2-Naphthol sulfate

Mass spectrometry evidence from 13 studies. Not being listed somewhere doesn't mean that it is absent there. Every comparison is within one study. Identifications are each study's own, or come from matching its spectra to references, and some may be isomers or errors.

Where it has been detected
  blood plasma (Homo sapiens)  8 studies
  right ventricle (Rattus norvegicus)  2 studies
  blood serum (Homo sapiens)  1 study
  blood serum (Homo sapiens with Plasmodium falciparum)  1 study
  blood plasma (Mus musculus)  1 study
  blood serum (Mus musculus)  1 study
  blood plasma (Rattus norvegicus)  1 study

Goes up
  current smokers vs never smokers — blood plasma of adults aged 40-80 years from the SPIROMICS cohort — 4.1x (n=57)
  current smokers vs never smokers — blood plasma of older adults from the COPDGene cohort — 4.4x (n=65)